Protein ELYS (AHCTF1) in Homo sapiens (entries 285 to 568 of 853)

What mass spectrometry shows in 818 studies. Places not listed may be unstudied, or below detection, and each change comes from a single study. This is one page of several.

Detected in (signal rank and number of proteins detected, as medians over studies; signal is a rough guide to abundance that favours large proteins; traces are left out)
* IGROV1 cells [rank 2000 of 5200 (1 study)]
* HEL cells [rank 2100 of 5500 (1 study)]
* KM12L4a cells [rank 2100 of 5600 (1 study)]
* AML blasts [rank 2100 of 5800 (2 studies, 1900 to 2400)]
* dental pulp stem cells [rank 1900 of 4400 (1 study)]
* pleura [rank 2100 of 5500 (1 study)]
* VCaP cells [rank 2200 of 6300 (2 studies, 1800 to 2700)]
* NCI-H2030 cells [rank 2100 of 5600 (2 studies, 970 to 3300)]
* U251 cells [rank 2300 of 6600 (2 studies, 2200 to 2500)]
* cancer-associated fibroblasts [rank 2300 of 6700 (2 studies, 1400 to 3300)]
* HUVEC-CS cells [rank 2200 of 5900 (1 study)]
* Ewing sarcoma cells [rank 2400 of 7300 (1 study)]
* H460 cells [rank 2000 of 4800 (2 studies, 1300 to 2700)]
* EA.hy926 cells [rank 2600 of 7900 (2 studies, 2300 to 2800)]
* pluripotent stem cells [rank 2200 of 5600 (1 study)]
* RMG-1 cells [rank 1500 of 2500 (1 study)]
* MOLT-4 cells [rank 2200 of 5600 (2 studies, 1300 to 3000)]
* HEK293 cells [rank 2400 of 6800 (33 studies, middle half 1800 to 3300)]
* HEK293T cells [rank 2200 of 5800 (29 studies, middle half 1800 to 3400)]
* cortical plate [rank 1500 of 2600 (1 study)]
* HBEC3-KT cells [rank 2000 of 4600 (1 study)]
* HepG2 cells [rank 2400 of 6400 (18 studies, middle half 1600 to 2800)]
* AC16 cells (Homo sapiens with Severe acute respiratory syndrome coronavirus 2) [rank 2000 of 4400 (1 study)]
* skin fibroblasts [rank 2100 of 4900 (4 studies, 1200 to 4200)]
* cerebral organoids [rank 2400 of 6800 (5 studies, 710 to 3900)]
* BT-474 cells [rank 2300 of 6100 (3 studies, 560 to 3000)]
* ovarian tumor [rank 2500 of 7300 (3 studies, 2100 to 4100)]
* ChiPS4 cells [rank 1800 of 3900 (1 study)]
* JeKo-1 cells [rank 2200 of 5500 (1 study)]
* Panc-1 cells [rank 2400 of 6600 (5 studies, 1100 to 3600)]
* mature monocyte-derived dendritic cells (Homo sapiens with human herpesvirus 1) [rank 1800 of 3800 (1 study)]
* SCaBER cells [rank 2200 of 5400 (1 study)]
* skeletal muscle [rank 1600 of 3000 (3 studies, 860 to 1800)]
* SK-MEL-147 cells [rank 2700 of 8000 (1 study)]
* OV81.2 cells [rank 2600 of 7200 (1 study)]
* Ramos cells [rank 2000 of 4500 (3 studies, 1100 to 2300)]
* A375R cells [rank 2300 of 5600 (1 study)]
* P12-ICHIKAWA cells [rank 1800 of 3300 (1 study)]
* medulloblastoma [rank 2700 of 7700 (2 studies, 2500 to 2900)]
* mature monocyte-derived dendritic cells [rank 1900 of 3800 (1 study)]
* A431 cells [rank 2800 of 8000 (2 studies, 2500 to 3100)]
* CHLA-266 cells [rank 1600 of 2700 (1 study)]
* iPSC-derived myoblasts [rank 2400 of 5700 (1 study)]
* MO3.13 cells [rank 1800 of 3200 (1 study)]
* WM-266-4 cells [rank 1600 of 2500 (1 study)]
* PEER cells [rank 1800 of 3400 (1 study)]
* memory T cells [rank 2400 of 5500 (1 study)]
* GAMG cells [rank 2700 of 7000 (2 studies, 1500 to 3800)]
* NT2-D1 cells [rank 2200 of 4800 (1 study)]
* skin [rank 2300 of 5300 (2 studies, 1100 to 3600)]
* ventricular zone [rank 1600 of 2600 (1 study)]
* BT40 cells [rank 2200 of 4600 (1 study)]
* WM239A cells [rank 2700 of 7200 (1 study)]
* CCRF-CEM cells [rank 1900 of 3600 (1 study)]
* iPS cells [rank 1900 of 3400 (5 studies, 1100 to 2600)]
* BLM cells [rank 2800 of 7700 (1 study)]
* pericytes (Homo sapiens with Severe acute respiratory syndrome coronavirus 2) [rank 2600 of 6500 (1 study)]
* glioblastoma stem cells [rank 1800 of 2900 (2 studies, 1300 to 2200)]
* iPSC-derived midbrain progenitor cells [rank 2700 of 6700 (1 study)]
* OVSAHO cells [rank 2300 of 5000 (1 study)]
* naive T cells [rank 2400 of 5400 (1 study)]
* SUP-T1 cells [rank 1800 of 3100 (1 study)]
* monocyte-derived mature dendritic cells [rank 2100 of 3900 (1 study)]
* enteroids [rank 2600 of 6300 (1 study)]
* cortical organoids [rank 2400 of 5400 (2 studies, 1900 to 3000)]
* skin-derived mast cells [rank 2100 of 4100 (1 study)]
* pericytes [rank 2700 of 6500 (1 study)]
* iPSC-derived endothelial cells [rank 2700 of 6700 (1 study)]
* NCI-H1975 cells [rank 2900 of 7900 (1 study)]
* PC-3 cells [rank 2500 of 5800 (10 studies, middle half 1500 to 3000)]
* iPSC-derived astrocytes (Homo sapiens with JC polyomavirus) [rank 2900 of 7600 (1 study)]
* MFM223 and MDA-MB-231 cells [rank 2800 of 6900 (1 study)]
* synovial fibroblasts [rank 2600 of 6000 (1 study)]
* neural progenitor cells [rank 2800 of 7300 (3 studies, 1700 to 3200)]
* MEG-01 cells [rank 2800 of 7300 (2 studies, 1900 to 3800)]
* pericytes (Homo sapiens with Human immunodeficiency virus 1 with Severe acute respiratory syndrome coronavirus 2) [rank 2700 of 6500 (1 study)]
* CD4+CCR6+ T cells [rank 2400 of 5000 (1 study)]
* AML cells [rank 2500 of 5700 (3 studies, 320 to 3000)]
* RPMI-8226 cells [rank 2600 of 6200 (2 studies, 1900 to 3400)]
* RCC4 cells [rank 2700 of 6300 (1 study)]
* organotypic epidermis [rank 2800 of 6700 (1 study)]
* CD34+ bone marrow cells [rank 2200 of 4100 (1 study)]
* AMO-1 cells [rank 2100 of 3900 (2 studies, 1500 to 2800)]
* mature monocyte-derived dendritic cells (Homo sapiens with human herpesvirus 2) [rank 2100 of 3800 (1 study)]
* THP-1 macrophages [rank 2500 of 5500 (5 studies, 440 to 2900)]
* iPSC-derived astrocytes [rank 2800 of 6800 (4 studies, 1800 to 3400)]
* H441 cells [rank 3000 of 7600 (3 studies, 1900 to 3900)]
* induced regulatory T cells [rank 2000 of 3500 (1 study)]
* SW1463 cells [rank 3200 of 8600 (1 study)]
* HPB-ALL cells [rank 2000 of 3200 (1 study)]
* hCMEC/D3 cells [rank 2500 of 5500 (2 studies, 2200 to 2900)]
* bone marrow mesenchymal stromal cells [rank 2600 of 5800 (1 study)]
* SK-MEL-2 cells [rank 2800 of 6600 (1 study)]
* OCI cells [rank 1800 of 2600 (1 study)]
* SW620 cells [rank 2800 of 6800 (3 studies, 1500 to 3400)]
* brainstem organoids [rank 1900 of 3000 (1 study)]
* HepAD38 cells [rank 2300 of 4400 (1 study)]
* UPMD2 cells [rank 2000 of 3200 (1 study)]
* iPSC-derived neurons [rank 3000 of 7500 (4 studies, 1900 to 4400)]
* diffuse intrinsic pontine glioma cells [rank 2000 of 3300 (1 study)]
* SW480 cells [rank 2900 of 6900 (7 studies, 660 to 3500)]
* activated CD4+ T cells [rank 2100 of 3400 (1 study)]
* SNU-387 cells [rank 2800 of 6300 (2 studies, 2400 to 3200)]
* KM12SM cells [rank 2900 of 6700 (1 study)]
* Jurkat cells [rank 2900 of 6700 (10 studies, middle half 2300 to 3600)]
* iPSC-derived podocytes [rank 2100 of 3400 (1 study)]
* Huh1 cells [rank 2700 of 5900 (2 studies, 2300 to 3200)]
* T-REx-293 cells [rank 3000 of 7100 (2 studies, 2600 to 3400)]
* craniopharyngioma [rank 2200 of 3600 (1 study)]
* CD3+ T cells [rank 2000 of 3100 (1 study)]
* intermediate monocytes [rank 2300 of 4100 (1 study)]
* aortic smooth muscle cells [rank 2600 of 5300 (1 study)]
* MCF7-TR cells [rank 2000 of 3100 (1 study)]
* neuroblastoma cells [rank 2200 of 3800 (1 study)]
* lung [rank 3600 of 9800 (2 studies, 1800 to 5400)]
* HEK293T cells (Homo sapiens with Severe acute respiratory syndrome coronavirus 2) [rank 2600 of 5200 (1 study)]
* pancreas [rank 2900 of 6200 (1 study)]
* neutrophils [rank 2400 of 4100 (2 studies, 1400 to 3400)]
* LS174T cells [rank 2800 of 6000 (1 study)]
* umbilical vein endothelial cells [rank 2700 of 5200 (3 studies, 2000 to 3700)]
* MelJuSo cells [rank 2600 of 5000 (2 studies, 1900 to 3300)]
* monocyte-derived mature dendritic cells (Homo sapiens with Human alphaherpesvirus 1) [rank 2300 of 3900 (1 study)]
* melanoma [rank 3200 of 7300 (1 study)]
* H1299 cells [rank 3200 of 7500 (2 studies, 2700 to 3700)]
* pancreatic stellate cells [rank 2400 of 4200 (1 study)]
* intestinal organoid monolayers (Homo sapiens with microbial community) [rank 3000 of 6300 (1 study)]
* RPTEC/TERT1 cells [rank 2400 of 4000 (1 study)]
* PeTa cells [rank 2300 of 3700 (1 study)]
* HUVEC [rank 3000 of 6500 (5 studies, 2700 to 4800)]
* ES-2 cells [rank 2600 of 4800 (1 study)]
* T cells [rank 2600 of 4800 (4 studies, 1700 to 3400)]
* regulatory T cells [rank 2100 of 3100 (1 study)]
* N/TERT keratinocytes [rank 2600 of 4700 (1 study)]
* kidney tubules [rank 2700 of 5000 (1 study)]
* articular chondrocytes [rank 3200 of 7200 (1 study)]
* WaGa cells (Homo sapiens with Merkel cell polyomavirus) [rank 2500 of 4200 (1 study)]
* conventional CD4+ T cells [rank 2100 of 3000 (1 study)]
* T2 cells [rank 2600 of 4700 (1 study)]
* HMy2.C1R cells [rank 3400 of 7700 (1 study)]
* NIH:OVCAR-3 cells [rank 2700 of 4900 (1 study)]
* SK-OV-3 cells [rank 2700 of 4800 (3 studies, 1800 to 3100)]
* pancreatic tumor [rank 3500 of 8200 (2 studies, 3000 to 4100)]
* iPSC-derived cardiomyocyte differentiation culture [rank 2600 of 4400 (1 study)]
* midbrain organoids [rank 3100 of 6300 (1 study)]
* pancreatic islets [rank 2800 of 5200 (2 studies, 1900 to 3700)]
* KURAMOCHI cells [rank 2800 of 5100 (1 study)]
* HSC-6 cells [rank 2200 of 3200 (1 study)]
* trophoblast stem cells [rank 2800 of 5200 (2 studies, 1600 to 4000)]
* breast tumor [rank 2700 of 4700 (4 studies, 2200 to 3600)]
* ovarian carcinoma [rank 2600 of 4400 (1 study)]
* monocyte-derived mature dendritic cells (Homo sapiens with Human alphaherpesvirus 2) [rank 2400 of 3900 (1 study)]
* neural stem cells [rank 3600 of 8400 (2 studies, 2700 to 4500)]
* patient-derived tumoroids [rank 3200 of 6600 (1 study)]
* LP-1 cells [rank 3600 of 8100 (1 study)]
* dermal fibroblasts [rank 3100 of 6200 (4 studies, 2300 to 4300)]
* EGI-1 cells [rank 3000 of 5800 (1 study)]
* valve interstitial cells [rank 3500 of 7600 (1 study)]
* cholangiocytes [rank 3500 of 7500 (1 study)]
* colon organoids [rank 3500 of 7500 (1 study)]
* liver [rank 2900 of 5200 (4 studies, 2700 to 3600)]
* cultured adipocytes [rank 3200 of 6000 (1 study)]
* iPSC-derived macrophages [rank 3500 of 7200 (2 studies, 2900 to 4000)]
* CHME3 cells [rank 2500 of 3800 (1 study)]
* differentiated neural progenitor cells [rank 3200 of 5900 (1 study)]
* AGS cells [rank 3300 of 6400 (2 studies, 3200 to 3400)]
* iPSC-derived dopaminergic neurons [rank 3800 of 8800 (1 study)]
* colorectal tumor [rank 3700 of 8000 (2 studies, 2800 to 4600)]
* metastatic pancreatic ductal adenocarcinoma tumor [rank 3400 of 7000 (1 study)]
* hepatic stellate cells [rank 3300 of 6400 (1 study)]
* astrocytes (Homo sapiens with Human immunodeficiency virus 1 with Severe acute respiratory syndrome coronavirus 2) [rank 3100 of 5600 (1 study)]
* JHOC-5 cells [rank 3400 of 6900 (2 studies, 2900 to 4000)]
* bladder cancer cell lines [rank 2900 of 4900 (1 study)]
* induced hepatocytes [rank 3200 of 5900 (1 study)]
* OPM-2 cells [rank 3800 of 8100 (1 study)]
* LGG275 astrocytoma cells [rank 3100 of 5300 (1 study)]
* DAOY cells [rank 3200 of 5900 (2 studies, 3200 to 3300)]
* pancreatic duct-like organoids [rank 3000 of 5000 (2 studies, 2200 to 3700)]
* pelvis [rank 3100 of 5400 (1 study)]
* neurons [rank 3200 of 5800 (1 study)]
* mobilized peripheral blood CD34+ cells [rank 3900 of 8300 (1 study)]
* KGN cells [rank 2700 of 4100 (1 study)]
* astrocytes (Homo sapiens with Severe acute respiratory syndrome coronavirus 2) [rank 3200 of 5600 (1 study)]
* blastocyst [rank 3300 of 5800 (1 study)]
* low-grade serous ovarian carcinoma cell lines [rank 3200 of 5500 (1 study)]
* NBL-S cells [rank 2700 of 3900 (1 study)]
* limbal epithelial stem cells [rank 2800 of 4100 (1 study)]
* astrocytes [rank 3200 of 5600 (1 study)]
* double-positive cells [rank 3300 of 5800 (1 study)]
* hepatocytes [rank 3100 of 5200 (2 studies, 2900 to 3400)]
* exocrine pancreas [rank 3600 of 6700 (1 study)]
* leukemic stem/progenitor cells [rank 3900 of 7800 (1 study)]
* keratinocytes [rank 3100 of 4900 (1 study)]
* liver metastasis [rank 3700 of 7000 (1 study)]
* adrenal gland [rank 3700 of 6900 (2 studies, 3000 to 4300)]
* coronary artery endothelial cells [rank 3100 of 4800 (1 study)]
* vertebra [rank 3400 of 5700 (1 study)]
* SK-N-BE(2)-C cells [rank 3100 of 4700 (1 study)]
* esophagus [rank 3500 of 5900 (2 studies, 3300 to 3600)]
* CaOV3 cells [rank 3300 of 5000 (1 study)]
* granulosa cells [rank 3500 of 5700 (1 study)]
* intestinal epithelial cell monolayers [rank 3400 of 5500 (1 study)]
* prostate cancer organoids [rank 3900 of 7100 (1 study)]
* CD4+ CAR-T cells [rank 3400 of 5100 (1 study)]
* KM12C cells [rank 3900 of 6800 (1 study)]
* A549-ACE2 cells (Homo sapiens with Severe acute respiratory syndrome-related coronavirus) [rank 3600 of 5700 (1 study)]
* 2-cell embryo [rank 3700 of 6100 (1 study)]
* IMR-90 cells [rank 4200 of 7500 (1 study)]
* colon [rank 3600 of 5600 (2 studies, 2700 to 4600)]
* OECM-1 cells [rank 4000 of 6700 (1 study)]
* placenta barrier model [rank 4100 of 7000 (1 study)]
* germinal vesicle oocytes [rank 3800 of 6000 (1 study)]
* exocrine pancreas parenchyma [rank 3800 of 5900 (1 study)]
* HCT-15 cells [rank 3700 of 5400 (1 study)]
* DU145 cells [rank 3900 of 6000 (1 study)]
* aortic endothelial cells [rank 4700 of 8600 (1 study)]
* cardiac organoids [rank 4100 of 6600 (1 study)]
* colon goblet cells [rank 4300 of 6800 (1 study)]
* brain endothelial cells [rank 4800 of 8500 (1 study)]
* NCI-H292 cells [rank 4000 of 6000 (1 study)]
* choroid plexus organoids [rank 4200 of 6300 (1 study)]
* lung endothelial cells [rank 5000 of 8500 (1 study)]
* kidney endothelial cells [rank 5100 of 8500 (1 study)]
* QBI-293 cells [rank 4600 of 7000 (1 study)]
* head and neck squamous cell carcinoma tumor [rank 5300 of 9200 (1 study)]
* kidney [rank 4500 of 6400 (1 study)]
* skin organoid epidermis [rank 4800 of 7100 (1 study)]
* endothelial colony forming cells [rank 5300 of 8300 (1 study)]
* liver endothelial cells [rank 5300 of 8400 (1 study)]
* cardiac endothelial cells [rank 5400 of 8400 (1 study)]
* blood outgrowth endothelial cells [rank 5400 of 8300 (1 study)]
* prefrontal cortex [rank 5700 of 8500 (1 study)]

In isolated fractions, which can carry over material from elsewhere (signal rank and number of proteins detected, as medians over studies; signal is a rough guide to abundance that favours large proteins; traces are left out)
* RPE1 cells, chromatin [rank 47 of 4600 (1 study)]
* Huh7 cells, nucleus [rank 90 of 4200 (1 study)]
* fibroblasts, nucleus (Homo sapiens with Murine respirovirus) [rank 190 of 6600 (1 study)]
* fibroblasts, nucleus [rank 200 of 6600 (1 study)]
* HEK293 cells, Sarkosyl-soluble fraction [rank 220 of 3300 (1 study)]
* HEK293 cells, chromatin [rank 360 of 4500 (1 study)]
* KBM-7 cells, chromatin [rank 330 of 3200 (1 study)]
* HCT116 cells, nucleus [rank 430 of 2700 (3 studies, 420 to 610)]
* RS4;11 cells, cell surface [rank 530 of 2600 (1 study)]
* PNT2 cells, membranes [rank 570 of 3000 (1 study)]
* HEK293F cells, nucleus [rank 760 of 5100 (1 study)]
* RPE1 cells, DNA-protein cross-links [rank 510 of 2200 (1 study)]
* U2OS cells, chromatin [rank 750 of 4400 (2 studies, 250 to 1300)]
* BEL-1 cells, cell surface [rank 550 of 2300 (1 study)]
* SEM cells, cell surface [rank 560 of 2400 (1 study)]
* H1299 cells, nuclear inclusions [rank 700 of 3300 (1 study)]
* foreskin fibroblasts, nucleus [rank 830 of 4500 (1 study)]
* RPMI 8226 cells, cell surface [rank 750 of 3400 (1 study)]
* KOPN-8 cells, cell surface [rank 600 of 2100 (1 study)]
* REH cells, cell surface [rank 620 of 2300 (1 study)]
* EBV B lymphoblastoid cells, cell surface [rank 700 of 2700 (1 study)]
* HEK293 cells, nucleoplasm [rank 790 of 3400 (1 study)]
* BV-173 cells, cell surface [rank 690 of 2500 (1 study)]
* SUP-B15 cells, cell surface [rank 680 of 2300 (1 study)]
* AMO-1 cells, cell surface [rank 720 of 2600 (1 study)]
* ARH-77 cells, cell surface [rank 740 of 2500 (1 study)]
* naive pluripotent stem cells, chromatin [rank 1200 of 5600 (1 study)]
* iPSC-derived cardiac fibroblast matrix, decellularized extracellular matrix [rank 1200 of 5700 (1 study)]
* HEK293T cells, REEP5-positive ER membrane vesicles [rank 1000 of 3700 (1 study)]
* MDA-MB-231 cells, nucleus [rank 1300 of 4600 (1 study)]
* HEK293T cells, microsomes [rank 1600 of 6400 (1 study)]
* fibroblasts, organelles [rank 1600 of 6700 (1 study)]
* IMR-90 cells, insoluble fraction [rank 2000 of 7300 (1 study)]
* fibroblasts, organelles (Homo sapiens with Murine respirovirus) [rank 1900 of 6700 (1 study)]

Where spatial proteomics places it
* nucleus [NCI-H1568 cells, NCI-H1975 cells, NCI-H2009 cells, NCI-H727 cells, HEK293 cells, SGBS adipocytes, SGBS preadipocytes, iNeurons]
* chromatin [U2OS cells, THP-1 cells, CFBE41o- cells, A549 cells]
* nucleus, including nucleolus [HCC827 cells, MCF7 cells, NCI-H322 cells, U251 cells]

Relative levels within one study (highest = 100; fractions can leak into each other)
* liver sinusoidal endothelial cells 100, Kupffer cells 86, hepatic stellate cells 40, hepatocytes 25
* PNT2 cells membranes 100, SK-BR-3 cells membranes 58, Caco-2 cells membranes 31
* induced pluripotent stem cells 100, iPSC-derived endothelial cells 38, HUVEC 22
* MIA PaCa-2 cells 100, Panc 10.05 cells 97, PANC-1 cells 89, HPAC cells 60, down to AsPC-1 cells 44
* IGROV1 cells 100, A2780 cells 99, OVSAHO cells 88, ES-2 cells 68, down to CaOV3 cells 48
* fractions of neural stem cells: nucleus 100, whole 9, cytosol 6
* fractions of MDA-MB-231 cells: small extracellular vesicles 100, blebbisomes 40, motile vesicles 31

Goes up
* human A549 lung adenocarcinoma cells expressing ACE2 and H2B-mRFP, infected with SARS-CoV-2 | MDM2 knockout vs non-targeting control, both infected with SARS-CoV-2 | quantified only in MDM2 knockout (n=4)
* surgically resected breast tissue from patients with triple-negative breast cancer | triple-negative breast tumor vs matched adjacent non-tumor tissue | 1.6× (n=9)
* human BT-549 breast cancer cells vs human MCF-10A breast epithelial cells | BT-549 triple-negative breast cancer cells vs non-tumorigenic MCF-10A cells | 1.6× (n=9)
* colon tissue from colorectal cancer patients | colorectal cancer tumor vs adjacent normal tissue | 2.1× (n=45)
* human HEK293T cells | cPDS vs untreated | 1.6× (n=5)
* human HFF-1 foreskin fibroblasts | HCMV infection (72 h) vs mock, in wild-type cells | 1.6× (n=4)
* human HFF-1 foreskin fibroblasts | HCMV infection (72 h) vs mock, in ZAP knockout cells | 1.9× (n=4)
* human HT-29 colorectal adenocarcinoma cells | 25 µM mitragynine (24 h) vs DMSO vehicle | 1.6× (n=5)
* human HT-29 colorectal adenocarcinoma cells | 50 µM mitragynine (24 h) vs DMSO vehicle | 3.1× (n=5)